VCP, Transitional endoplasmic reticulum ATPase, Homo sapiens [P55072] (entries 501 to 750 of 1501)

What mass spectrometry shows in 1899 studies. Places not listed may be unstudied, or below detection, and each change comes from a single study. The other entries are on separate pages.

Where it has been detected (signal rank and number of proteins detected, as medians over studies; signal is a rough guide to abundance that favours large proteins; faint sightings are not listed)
adipocytes; #110 of 3700 (2 studies, 40 to 180)
A375R cells; #140 of 5600 (1 study)
BT12 cells; #88 of 2400 (1 study)
BT-20 cells; #140 of 6000 (2 studies, 83 to 200)
pancreatic tumor epithelium; #100 of 3200 (1 study)
keratinocytes; #120 of 4100 (6 studies, 33 to 140)
pancreatic cancer cells; #140 of 6300 (3 studies, 110 to 150)
adipose tissue mast cells; #100 of 3000 (1 study)
pluripotent stem cells; #140 of 5600 (1 study)
mature monocyte-derived dendritic cells (Homo sapiens with human herpesvirus 1); #110 of 3800 (1 study)
OVSAHO cells; #130 of 5000 (1 study)
reticulocytes; #63 of 1200 (1 study)
dermis; #88 of 2300 (3 studies, 79 to 300)
HPAF-II cells; #110 of 3800 (2 studies, 110 to 120)
lymph node perfusate; #71 of 1500 (1 study)
KARPAS-45 cells; #110 of 3400 (1 study)
A2780 cells; #140 of 6100 (4 studies, 20 to 190)
293T cells (Homo sapiens with Severe acute respiratory syndrome coronavirus 2); #160 of 7600 (1 study)
THP-1 cells; #120 of 4400 (20 studies, middle half 83 to 220)
jejunal enteroids; #150 of 6700 (1 study)
HCC827 cells; #130 of 4500 (2 studies, 49 to 200)
placenta; #75 of 1600 (3 studies, 34 to 160)
SET-2 cells; #140 of 5900 (1 study)
PEER cells; #110 of 3400 (1 study)
left atrium; #140 of 5300 (1 study)
HMy2.C1R cells; #170 of 7700 (1 study)
prostate cancer cells; #130 of 4500 (4 studies, 96 to 160)
colorectal tumor; #120 of 4000 (5 studies, 67 to 260)
small airway; #98 of 2600 (1 study)
BLM cells; #170 of 7700 (1 study)
Jurkat cells; #140 of 5000 (20 studies, middle half 71 to 210)
Mast97 cells; #180 of 8700 (1 study)
H460 cells; #130 of 4800 (2 studies, 99 to 170)
MKL-1 cells (Homo sapiens with Merkel cell polyomavirus); #120 of 3900 (1 study)
sperm; #110 of 3300 (8 studies, middle half 48 to 120)
giant cell tumor of bone cells; #160 of 7000 (1 study)
red blood cells; #43 of 490 (9 studies, middle half 29 to 52)
brain organoids (Homo sapiens with Oropouche virus); #140 of 5200 (1 study)
pelvis; #140 of 5400 (1 study)
NCI-H1975 cells; #150 of 5500 (2 studies, 83 to 210)
bone marrow mesenchymal progenitor cells; #120 of 3500 (1 study)
MEG-01 cells; #170 of 7300 (2 studies, 160 to 180)
foreskin fibroblasts; #110 of 3000 (3 studies, 62 to 150)
iPSC-derived cardiomyocyte differentiation culture; #130 of 4400 (1 study)
skin-derived mast cells; #130 of 4100 (1 study)
PANC-1 and stellate cell co-culture; #94 of 2200 (1 study)
451Lu cells; #130 of 4000 (1 study)
bone marrow mesenchymal stromal cells; #140 of 4800 (2 studies, 87 to 190)
monocytes (Homo sapiens with Zika virus); #110 of 2800 (1 study)
H292 cells; #83 of 1700 (1 study)
Huh7 cells (Homo sapiens with Dengue virus); #87 of 1800 (1 study)
C3A cells; #120 of 3400 (1 study)
pancreas; #120 of 3600 (6 studies, 73 to 310)
monocyte-derived mature dendritic cells; #130 of 3900 (1 study)
SK-MEL-239 cells; #140 of 4700 (1 study)
thyroid gland; #130 of 4000 (3 studies, 120 to 200)
OCI-AML3 cells; #140 of 4300 (3 studies, 95 to 280)
nasal mucosa; #100 of 2400 (2 studies)
pelvis bone marrow; #150 of 5500 (1 study)
SW48 cells; #120 of 3400 (1 study)
glioblastoma; #120 of 3400 (8 studies, middle half 88 to 150)
umbilical cord blood; #98 of 2200 (1 study)
OV81.2 cells; #180 of 7200 (1 study)
JHOC-5 cells; #170 of 6900 (2 studies, 150 to 200)
LUHMES cells; #140 of 4700 (2 studies, 62 to 230)
HD-MB03 cells; #140 of 4300 (2 studies, 58 to 220)
cortical neurons; #98 of 2200 (1 study)
HT-29 cells; #180 of 7100 (6 studies, 87 to 490)
MOLT-16 cells; #120 of 3400 (1 study)
microglia; #180 of 7200 (1 study)
EGI-1 cells; #160 of 5800 (1 study)
MFM223 and MDA-MB-231 cells; #180 of 6900 (1 study)
22Rv1 cells; #150 of 5100 (9 studies, middle half 83 to 270)
epithelium overlying fibroblastic foci; #110 of 2500 (1 study)
ileum; #130 of 3500 (1 study)
umbilical vein endothelial cells; #140 of 4100 (6 studies, 36 to 200)
K562 cells; #170 of 5900 (24 studies, middle half 95 to 250)
skin mast cells; #120 of 2900 (1 study)
IMR-32 cells; #120 of 3200 (1 study)
mature monocyte-derived dendritic cells; #130 of 3800 (1 study)
HEK293 Flp-In cells; #200 of 8400 (1 study)
Ishikawa cells; #160 of 5400 (2 studies, 150 to 170)
RT-112 cells; #110 of 2600 (2 studies, 40 to 180)
CD8+ T cells; #110 of 2400 (4 studies, 93 to 360)
oral squamous cell carcinoma tissue; #90 of 1700 (1 study)
exocrine pancreas; #170 of 5800 (2 studies, 68 to 260)
HFFF-TERT fibroblasts; #180 of 6900 (2 studies, 160 to 210)
QH cells; #130 of 3500 (1 study)
colon mucosa; #140 of 3700 (4 studies, 120 to 150)
BPH1 cells; #88 of 1600 (1 study)
HEK293 cells; #160 of 5300 (54 studies, middle half 86 to 230)
right ventricle myocardium; #110 of 2600 (1 study)
iPSC-derived neural stem cells (Homo sapiens with Dengue virus); #86 of 1500 (1 study)
VL-17A cells; #170 of 6100 (1 study)
CD4+ CAR-T cells; #160 of 5100 (1 study)
SW620 cells; #160 of 5000 (6 studies, 52 to 250)
HEK293T cells (Homo sapiens with Severe acute respiratory syndrome coronavirus 2); #160 of 5200 (1 study)
leukemic stem/progenitor cells; #200 of 7800 (1 study)
high-grade glioma; #130 of 3500 (2 studies, 120 to 140)
adrenal gland; #180 of 6300 (3 studies, 110 to 230)
pancreatic tumor; #160 of 5100 (4 studies, 140 to 170)
cardiac organoids; #160 of 5200 (2 studies, 160 to 170)
adipose-derived stem cells; #130 of 3100 (1 study)
MV4-11 cells; #180 of 6300 (6 studies, 60 to 380)
HK-2 cells; #160 of 4600 (2 studies, 92 to 220)
SK-MEL-2 cells; #180 of 6600 (1 study)
T47D cells; #150 of 4300 (8 studies, middle half 93 to 180)
menstrual blood-derived mesenchymal stem cells; #83 of 1300 (1 study)
cervical squamous cell carcinoma cells; #180 of 6300 (1 study)
LP-1 cells; #210 of 8100 (1 study)
aortic smooth muscle cells; #170 of 5300 (1 study)
MO3.13 cells; #100 of 1800 (4 studies, 50 to 150)
LX-2 cells; #200 of 7300 (2 studies, 170 to 220)
cerebral cortex; #160 of 4600 (6 studies, 100 to 320)
A431 cells; #180 of 6200 (4 studies, 120 to 220)
Calu-3 cells; #200 of 7400 (2 studies, 130 to 280)
SU-DIPGXIII cells; #120 of 2600 (1 study)
mobilized peripheral blood CD34+ cells; #220 of 8300 (1 study)
intestinal organoids; #82 of 1200 (2 studies, 81 to 83)
kidney cortex; #130 of 3100 (3 studies, 48 to 170)
endometrium; #150 of 4000 (1 study)
KURAMOCHI cells; #170 of 5100 (1 study)
HFFF-TERT fibroblasts (Homo sapiens with Vaccinia virus); #200 of 6900 (2 studies, 180 to 220)
liver spheroids; #150 of 3700 (2 studies, 140 to 150)
monocyte-derived dendritic cells; #110 of 2100 (1 study)
T cells; #150 of 3700 (7 studies, 44 to 410)
MDA-MB-436 cells; #98 of 1600 (1 study)
H226 cells; #140 of 3100 (1 study)
KM12 cells; #180 of 5500 (2 studies, 100 to 260)
CD8+ CAR-T cells; #190 of 6400 (1 study)
NCI-H2030 cells; #180 of 5600 (2 studies, 160 to 210)
monocytes; #130 of 2900 (4 studies, 62 to 360)
esophageal epithelium; #120 of 2500 (1 study)
MAST109 cells; #230 of 8700 (1 study)
gingival epithelial cells; #83 of 1100 (1 study)
SK-BR-3 cells; #180 of 5600 (3 studies, 79 to 420)
monocyte-derived macrophages; #140 of 3400 (11 studies, middle half 94 to 190)
skull bone marrow; #160 of 4300 (1 study)
cerebellar white matter; #74 of 890 (1 study)
T-ALL cells; #170 of 4800 (2 studies, 170 to 180)
LGG275 astrocytoma cells; #180 of 5300 (1 study)
prostate; #120 of 2500 (5 studies, 52 to 250)
OPM-2 cells; #220 of 8100 (1 study)
Caki-1 cells; #120 of 2200 (3 studies, 97 to 1300)
Caki-2 cells; #110 of 2100 (2 studies, 89 to 140)
HaCaT cells; #120 of 2200 (10 studies, middle half 100 to 150)
intestinal organoid monolayers (Homo sapiens with microbial community); #200 of 6300 (1 study)
breast; #120 of 2300 (6 studies, 68 to 220)
Huh7 xenograft tumor (Homo sapiens with Mus musculus); #170 of 4400 (1 study)
cortical plate; #130 of 2600 (1 study)
gingival fibroblasts (Homo sapiens with Human alphaherpesvirus 1); #180 of 5200 (1 study)
metastatic pancreatic ductal adenocarcinoma tumor; #210 of 7000 (1 study)
teratoma; #150 of 3400 (1 study)
Purkinje cells; #150 of 3400 (1 study)
OVCAR-3 cells; #220 of 7300 (3 studies, 97 to 250)
tubulointerstitium; #91 of 1300 (1 study)
C-33 A cells; #94 of 1400 (1 study)
thrombus; #110 of 1800 (2 studies, 71 to 140)
iPSC-derived neural stem cells (Homo sapiens with Zika virus); #99 of 1500 (1 study)
ascending colon; #120 of 2300 (1 study)
CFPAC-1 cells; #120 of 2200 (2 studies, 100 to 140)
Flp-In 293 cells; #220 of 7700 (1 study)
embryo; #89 of 1200 (1 study)
KCNR cells; #240 of 8700 (1 study)
circulating osteoprogenitor cells; #140 of 2900 (1 study)
EBC-1 cells; #180 of 5000 (2 studies, 49 to 320)
dorsal subventricular zone; #72 of 770 (1 study)
upper respiratory tract swabs (Homo sapiens with Severe acute respiratory syndrome coronavirus 2); #90 of 1200 (1 study)
LPS141 cells; #210 of 6600 (1 study)
AML cells; #200 of 5800 (4 studies, 63 to 610)
maternal-fetal contact region; #91 of 1200 (1 study)
prefrontal cortex; #110 of 1600 (3 studies, 72 to 160)
SNU-475 cells; #84 of 1000 (1 study)
ventricular zone; #130 of 2600 (1 study)
medial ganglionic eminence; #73 of 760 (1 study)
LS174T cells; #180 of 4700 (2 studies, 160 to 200)
lung; #150 of 3100 (11 studies, middle half 77 to 170)
MSTO-211H spheroids; #51 of 360 (1 study)
EA.hy926 cells; #240 of 7900 (2 studies)
endometrial stromal cells; #96 of 1300 (1 study)
SK-N-BE(2) cells; #220 of 6600 (2 studies, 83 to 350)
mammary gland; #84 of 950 (1 study)
umbilical artery; #61 of 500 (1 study)
dentate gyrus; #190 of 4900 (1 study)
PEO1 cells; #220 of 6300 (1 study)
MOLM-13 cells; #190 of 4800 (4 studies, 89 to 280)
gastric tumor tissue; #110 of 1500 (1 study)
HMEC-1 cells; #160 of 3300 (1 study)
kidney organoids; #170 of 3800 (2 studies, 160 to 180)
colon; #160 of 3500 (10 studies, middle half 120 to 200)
HSC-6 cells; #160 of 3200 (1 study)
visceral adipose tissue; #130 of 2300 (3 studies, 70 to 160)
KM12C cells; #230 of 6800 (1 study)
myotubes; #140 of 2500 (3 studies, 73 to 220)
liver metastasis; #230 of 7000 (1 study)
spinal cord; #80 of 820 (1 study)
intervertebral disc (Homo sapiens with Mycobacterium tuberculosis); #100 of 1400 (1 study)
PNT1A cells; #200 of 5300 (1 study)
K029A cells; #230 of 6600 (1 study)
OE19 cells; #160 of 3200 (1 study)
stratum corneum; #170 of 3500 (1 study)
hCMEC/D3 cells; #210 of 5500 (2 studies, 160 to 260)
QBI-293 cells; #240 of 7000 (1 study)
P12-ICHIKAWA cells; #160 of 3300 (1 study)
colon organoids; #160 of 3300 (3 studies, 50 to 170)
Ramos cells; #190 of 4500 (5 studies, 69 to 290)
HCC1937 cells; #180 of 4100 (1 study)
BE(2)-C cells; #210 of 5400 (2 studies, 180 to 240)
esophagus; #150 of 2800 (6 studies, 49 to 300)
3D intestinal model (Homo sapiens with Entamoeba histolytica); #100 of 1200 (1 study)
Merkel cell carcinoma xenograft tumor (Homo sapiens with Mus musculus); #300 of 11000 (1 study)
3D bone model; #170 of 3300 (1 study)
BEAS-2B cells; #150 of 2500 (3 studies, 62 to 160)
oral squamous cell carcinoma; #200 of 4600 (1 study)
iPSC-derived neural stem cells; #110 of 1500 (1 study)
H1944 cells; #150 of 2700 (1 study)
MCF10A cells; #170 of 3400 (11 studies, middle half 78 to 200)
left ventricle; #210 of 5000 (5 studies, 130 to 380)
lateral ganglionic eminence; #83 of 770 (1 study)
adrenal medulla; #150 of 2400 (1 study)
LNCaP-abl cells; #130 of 1900 (1 study)
iPSC-derived midbrain dopaminergic neurons; #250 of 6800 (2 studies, 140 to 350)
bone marrow; #190 of 3800 (2 studies, 170 to 210)
BeWo b30 cells; #190 of 4000 (1 study)
colon submucosa/wall; #170 of 3000 (1 study)
HT-1080 cells; #220 of 5000 (5 studies, 54 to 2900)
jejunal mucosa; #240 of 6400 (1 study)
endometrial organoids; #99 of 1100 (1 study)
OVCAR-8 cells; #240 of 6000 (3 studies, 64 to 290)
Capan-2 cells; #150 of 2400 (3 studies, 110 to 230)
meninges; #160 of 2800 (2 studies, 100 to 220)
HPNE cells; #160 of 2600 (2 studies, 110 to 200)
neutrophils; #160 of 2900 (5 studies, 96 to 1000)
tumor-associated macrophages; #210 of 4700 (2 studies, 69 to 350)
subplate; #89 of 830 (1 study)
OV231 cells; #260 of 7200 (1 study)
left atrial appendage; #140 of 2200 (1 study)
striatum; #90 of 840 (1 study)
distal colon; #120 of 1600 (1 study)
blastocyst; #240 of 5800 (1 study)
KM12SM cells; #260 of 6700 (1 study)
AMO-1 cells; #200 of 3900 (2 studies, 88 to 310)
naive B cells; #180 of 3300 (2 studies, 62 to 300)
KGN cells; #200 of 4100 (3 studies, 82 to 300)
skull; #210 of 4200 (2 studies, 110 to 310)
patient-derived glioblastoma cells; #200 of 4100 (1 study)
colon cancer cells; #250 of 6100 (1 study)
subcutaneous adipose tissue; #180 of 3100 (4 studies, 71 to 280)
tear fluid and conjunctival cells; #110 of 1100 (1 study)
blood neutrophils; #190 of 3500 (10 studies, middle half 160 to 230)